Title: Ixodes ricinus V5IEY6 – Putative erythrocyte membrane protein 1

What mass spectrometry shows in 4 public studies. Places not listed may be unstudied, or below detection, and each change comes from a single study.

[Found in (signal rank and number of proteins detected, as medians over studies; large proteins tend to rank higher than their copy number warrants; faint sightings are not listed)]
* eggs [rank 59 of 210 (1 study)]
* hemocytes [rank 100 of 220 (1 study)]
* midgut [rank 120 of 310 (2 studies)]